# Cathepsin W (CTSW), Sus scrofa

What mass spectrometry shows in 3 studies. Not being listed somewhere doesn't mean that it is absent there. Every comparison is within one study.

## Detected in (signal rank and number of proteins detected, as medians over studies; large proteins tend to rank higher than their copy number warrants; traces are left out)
* peripheral blood mononuclear cells | rank 280 of 2800 (1 study)
* jejunum | rank 800 of 3500 (1 study)
* proximal colon | rank 970 of 3500 (1 study)
* ileum | rank 1300 of 3300 (1 study)
* cecum | rank 1300 of 3500 (1 study)
* stomach fundus | rank 1100 of 2400 (1 study)
* lung | rank 2100 of 6100 (1 study)
* duodenum | rank 2200 of 3500 (1 study)

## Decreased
* endpoint after lavage and harmful ventilation vs before injury, in lung biopsies of anaesthetised Yorkshire pigs: 4.5-fold (n=2)